Mus musculus Fmnl3 – Formin-like protein 3

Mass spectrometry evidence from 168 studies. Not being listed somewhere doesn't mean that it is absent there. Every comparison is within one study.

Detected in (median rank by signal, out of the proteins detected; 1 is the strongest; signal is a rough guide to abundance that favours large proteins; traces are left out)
glomerular endothelial cells  rank 340 of 4000 (1 study)
full-grown oocytes  rank 350 of 3200 (2 studies, 340 to 370)
germinal vesicle oocytes  rank 420 of 3800 (2 studies, 340 to 510)
mesangial cells  rank 440 of 3500 (1 study)
glomeruli  rank 760 of 9700 (1 study)
mini-oocytes  rank 650 of 6000 (1 study)
oocytes  rank 410 of 2000 (7 studies, 330 to 2200)
ML-1 cells  rank 1200 of 7000 (1 study)
tenocytes  rank 1300 of 6200 (1 study)
liver endothelial cells  rank 1100 of 4100 (1 study)
late 1-cell embryo  rank 1200 of 5200 (2 studies, 1000 to 1400)
Hepa 1-6 cells  rank 1500 of 7800 (1 study)
lung adenocarcinoma cells  rank 1400 of 5500 (1 study)
podocytes  rank 1300 of 5500 (2 studies, 1200 to 1500)
MII oocytes  rank 1300 of 5200 (3 studies, 1100 to 1500)
late 2-cell embryo  rank 1400 of 5200 (2 studies, 1300 to 1500)
glomerulus  rank 1400 of 5100 (4 studies, 1300 to 1600)
metaphase II oocytes  rank 810 of 1600 (1 study)
cerebral microvessels  rank 970 of 2300 (1 study)
forebrain  rank 1800 of 7600 (1 study)
spermatocytes  rank 1700 of 7000 (1 study)
bEnd.3 cells  rank 1600 of 5300 (2 studies, 1600 to 1700)
2-cell embryo  rank 860 of 1500 (1 study)
microglia  rank 1900 of 6100 (8 studies, middle half 1400 to 2500)
testis  rank 2300 of 8900 (2 studies, 1800 to 2700)
fibroblasts  rank 1900 of 6400 (2 studies, 1500 to 2400)
lung fibroblasts  rank 2100 of 7100 (1 study)
spinal cord macrophages  rank 2300 of 8400 (1 study)
E0771 cells  rank 2000 of 6000 (1 study)
spermatogonia  rank 2000 of 5900 (2 studies, 1600 to 2300)
diaphragm  rank 2100 of 6100 (1 study)
cultured microglia  rank 2300 of 7000 (1 study)
1-cell embryo  rank 1200 of 2000 (2 studies, 820 to 1600)
lung  rank 2100 of 5800 (15 studies, middle half 1500 to 2600)
liver sinusoidal endothelial cells  rank 2200 of 6500 (1 study)
lung tumor  rank 2100 of 5500 (1 study)
kidney glomerulus  rank 2700 of 8800 (1 study)
forepaw  rank 1700 of 3500 (1 study)
brain endothelial cells  rank 1900 of 4300 (5 studies, 1100 to 2900)
iKras PDAC cells  rank 2100 of 5100 (1 study)
heart left ventricle  rank 2100 of 5100 (2 studies)
thoracic aorta  rank 2700 of 7900 (1 study)
fetal liver HSPCs  rank 1800 of 3300 (1 study)
immortalized macrophages  rank 2200 of 4900 (1 study)
BV-2 cells  rank 2500 of 6200 (3 studies, 2300 to 4800)
C2C12 cells  rank 2500 of 6100 (2 studies, 2400 to 2600)
embryonic fibroblasts  rank 2700 of 6800 (14 studies, middle half 1900 to 3300)
muscle stem cells  rank 2700 of 6900 (1 study)
striatum  rank 3100 of 8300 (2 studies, 1900 to 4400)
round spermatids  rank 2500 of 5200 (1 study)
NIH-3T3 cells  rank 2500 of 4900 (5 studies, 1600 to 3300)
left ventricle  rank 2500 of 5000 (2 studies, 2000 to 3000)
gonadal white adipocytes  rank 3100 of 7600 (1 study)
B16-F10 cells  rank 3100 of 7400 (1 study)
subcutaneous adipose tissue  rank 3400 of 8700 (1 study)
J774A.1 cells  rank 2800 of 5900 (1 study)
AML12 cells  rank 2700 of 5600 (2 studies, 2000 to 3400)
Th17 cells  rank 2900 of 6000 (1 study)
hepatoma cells  rank 3500 of 8600 (1 study)
NCU10K cells  rank 2200 of 3600 (1 study)
mIMCD-3 cells  rank 2700 of 5100 (2 studies, 2600 to 2900)
brown adipose tissue  rank 3100 of 6300 (2 studies, 2500 to 3600)
cardiomyocytes  rank 3000 of 5800 (2 studies, 2600 to 3300)
gonadal adipose tissue  rank 3100 of 6400 (1 study)
visceral adipose tissue  rank 3700 of 8700 (1 study)
MEF cells  rank 2900 of 5100 (1 study)
bone marrow  rank 3200 of 6200 (1 study)
bone marrow-derived macrophages  rank 3500 of 7200 (2 studies, 3300 to 3600)
somites  rank 3600 of 7500 (1 study)
heart  rank 2900 of 4900 (10 studies, middle half 2600 to 3300)
anterior presomitic mesoderm  rank 3700 of 7500 (1 study)
kidney  rank 3600 of 6800 (7 studies, 2900 to 4000)
adipose tissue  rank 3600 of 6500 (1 study)
BMA3.1A7 cells  rank 3300 of 5500 (1 study)
LLC cells  rank 3300 of 5500 (1 study)
primary myoblasts  rank 3500 of 6000 (1 study)
kidney medullary cells  rank 2900 of 4200 (1 study)
B cells  rank 4000 of 7500 (1 study)
posterior presomitic mesoderm  rank 4000 of 7400 (1 study)
IMG microglial cells  rank 4200 of 8100 (1 study)
hippocampus  rank 4000 of 6600 (1 study)
stomach  rank 4500 of 7700 (2 studies, 4400 to 4500)
liver  rank 4300 of 7200 (6 studies, 2900 to 5600)
embryonic stem cells  rank 4200 of 6800 (2 studies, 4000 to 4400)
subcutaneous white adipose tissue  rank 4400 of 7100 (2 studies, 3300 to 5400)
cardiac outflow tract  rank 4100 of 6200 (1 study)
skeletal muscle  rank 4600 of 7500 (2 studies, 3500 to 5700)
N9 microglia  rank 4400 of 6300 (1 study)
pancreatic cancer cells  rank 4700 of 7100 (1 study)
embryo head  rank 4800 of 7400 (1 study)
spleen  rank 5200 of 7500 (3 studies, 3000 to 5900)

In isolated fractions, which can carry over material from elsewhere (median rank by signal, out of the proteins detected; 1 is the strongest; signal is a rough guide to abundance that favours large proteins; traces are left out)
E0771 LM2 cells, plasma membrane  rank 540 of 3300 (1 study)
dermal microvascular endothelial cells, extracellular vesicles  rank 720 of 3300 (1 study)
brain microvessels, microvascular fragments  rank 1700 of 9100 (1 study)
striatum, synaptosomes  rank 1700 of 7800 (1 study)
C2C12 cells, nucleus  rank 1700 of 5800 (1 study)

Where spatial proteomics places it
plasma membrane  E14TG2a cells

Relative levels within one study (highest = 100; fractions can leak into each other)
germinal vesicle oocytes 100, metaphase II oocytes 24, 1-cell embryo 23, 2-cell embryo 19, down to 4-cell embryo 4
glomerular endothelial cells 100, mesangial cells 82, podocytes 19
late 1-cell embryo 100, late 2-cell embryo 82, MII oocytes 75, 4-cell embryo 46, down to morula 27
cultured microglia 100, microglia 44, BV-2 cells 19
kidney 100, brain 64, liver 49
lung 100, bone marrow 55, spleen 55, subcutaneous white adipose tissue 54, down to brain 21
fractions of 4T1 cells: small extracellular vesicles 100, large extracellular vesicles 12, 2800 g pellet 9, blebbisomes 6, down to motile vesicles 5

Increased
LPS + IL-4 stimulation vs naive — primary B cells from mouse lymph nodes, activated in culture — quantified only in LPS + IL-4 (n=3)
activated vs naive — primary B cells from mouse lymph nodes — 2.1-fold (n=3)
LPS and IL-4 (24 h) vs naive — CD19+ B cells sorted from lymph nodes of adult C57BL/6 mice — 3.4-fold (n=3)
anti-CD40 + IL-4 (40 h) vs naive — B cells purified from lymph nodes of adult C57BL/6 mice — 13-fold (n=3)
anti-IgM + anti-CD40 + IL-4 (40 h) vs naive — B cells purified from lymph nodes of adult C57BL/6 mice — 8.8-fold (n=3)
anti-IgM + IL-4 (40 h) vs naive — B cells purified from lymph nodes of adult C57BL/6 mice — 11-fold (n=3)
Compound 27 Elovl1 inhibitor (7 days) vs vehicle — membrane fraction of bone marrow cells from INR leukemic mice co-cultured with bone marrow endothelial cells — 1.8-fold (n=3)
LPS plus dexamethasone vs LPS alone (24 h) — bone marrow-derived macrophages differentiated in vitro with M-CSF from C57BL/6J mice — 2.5-fold (n=4)
24 h starvation vs untreated — cultured Kras-driven mouse cancer cells (PMXS vector control line) — 1.3-fold (n=3)
32 °C vs 37 °C, both in 350 mOsm/l medium — quiescent primary lung fibroblasts from mice, grown to confluence in culture — 1.4-fold (n=2)
tirapazamine-resistant subline (kept in 5 µM tirapazamine) vs parental line — mouse MH22a hepatoma cells — 1.3-fold (n=3)
valinomycin vs vehicle — mouse NIH-3T3 fibroblasts — quantified only in Valinomycin (n=3)
postnatal day 5 vs day 2 — oocytes isolated from mouse ovaries — 4.6-fold (n=6)
round spermatids vs late diplotene spermatocytes — sorted male germ cells from mouse testis — 3.6-fold (n=3)
zygotene vs leptotene spermatocytes — sorted male germ cells from mouse testis — 2.4-fold (n=3)
high-fat diet vs control diet — subcutaneous white adipose tissue of adult male C57BL/6 mice — 3.3-fold (n=6)
smooth muscle-specific LRP1 knockout vs wild type — superior mesenteric artery of 14-week-old mice — 1.7-fold (n=4)

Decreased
4-cell embryo vs late 2-cell embryo — mouse oocytes and preimplantation embryos — 1.7-fold (n=3)
MYCi361 vs untreated, both activated — primary B cells from mouse lymph nodes — 2.3-fold (n=3)
anti-IgM + anti-CD40 (40 h) vs naive — B cells purified from lymph nodes of adult C57BL/6 mice — quantified only in naive (n=3)
blastocyst vs full-grown oocyte — blastocysts from C57BL/6J female x PWK/PhJ male mice, cultured in vitro from 8-cell embryos vs full-grown oocytes of C57BL/6J female mice — 45-fold (n=2)
DSS colitis day 10 vs healthy — decellularized extracellular matrix of colon from mice — 2-fold (n=5)
day 21 vs day 7 of osteogenic differentiation — matrix vesicles isolated from extracellular matrix of MC3T3-E1 mouse osteoblast cultures — 1.3-fold (n=3)
APP NL-G-F knock-in vs wild type, 12 months old — CD11b-positive microglia isolated from cerebrum of mice — 2.1-fold (n=3)
4F mini-oocytes (day 21) vs in vivo fully grown oocytes — oocyte-like cells (mini-oocytes) induced in culture from mouse embryonic stem cells vs fully grown oocytes collected from ovaries of mice — 2.4-fold (n=3)
8F mini-oocytes (day 21) vs in vivo fully grown oocytes — oocyte-like cells (mini-oocytes) induced in culture from mouse embryonic stem cells vs fully grown oocytes collected from ovaries of mice — 2.2-fold (n=3)
cycloheximide vs control — mouse NIH/3T3 fibroblasts — 1.7-fold (n=4)
early pachytene vs zygotene spermatocytes — sorted male germ cells from mouse testis — 3.5-fold (n=3)

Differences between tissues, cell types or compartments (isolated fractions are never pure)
MoVes vs small EVs — extracellular vesicles from mouse 4T1 breast cancer cells — 20-fold lower (n=3)
MoVes vs large EVs — extracellular vesicles from mouse 4T1 breast cancer cells — 3.1-fold lower (n=3)
isolated brain endothelial cells vs full brain tissue — Mus musculus — quantified only in Brain endothelial cells (n=4)
kidney vs brain — Mus musculus — 1.5-fold higher (n=2)
liver vs brain — Mus musculus — 1.3-fold lower (n=2)
podocytes vs endothelial cells — Mus musculus — 5.3-fold lower (n=5)
TIS vs parental cell lysate — Mus musculus T-cell blasts — 12-fold higher (n=3)
exosomes vs parental cell lysate — Mus musculus T-cell blasts — 16-fold higher (n=3)
TIS vs parental cell lysate — Mus musculus T-cell blasts — 8.6-fold higher (n=3)

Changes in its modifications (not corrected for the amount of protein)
S174 phosphorylation (Q6ZPF4): dexamethasone vs untreated, both insulin-stimulated — mouse 3T3-L1 adipocytes differentiated in culture — 3.5-fold lower (n=4)
S174 phosphorylation (Q6ZPF4): dexamethasone vs untreated, both unstimulated — mouse 3T3-L1 adipocytes differentiated in culture — 4-fold lower (n=4)
S174 phosphorylation (Q6ZPF4): 450 mOsm/l medium vs 350 mOsm/l control, both at 37 °C — quiescent primary lung fibroblasts from mice, grown to confluence in culture — 1.4-fold higher (n=2)
S174 phosphorylation (Q6ZPF4): 32 °C vs 37 °C, both in 350 mOsm/l medium — quiescent primary lung fibroblasts from mice, grown to confluence in culture — 1.6-fold higher (n=2)
T95 phosphorylation (Q6ZPF4): day 3 vs day 1 after plating, Erk1 R84H — mouse NIH3T3 cell clones stably expressing human Erk1 — 2-fold lower (n=3)
T95 phosphorylation (Q6ZPF4): BVD-523 vs no inhibitor, Erk1 R84S, day 3 — mouse NIH3T3 cell clones stably expressing human Erk1 — 2.2-fold lower (n=3)
Y203 phosphotyrosine (Q6ZPF4): Fgfr2 lacking exon 18 vs full-length Fgfr2 — mouse NMuMG mammary epithelial cells stably expressing the indicated construct — 2.2-fold higher (n=3)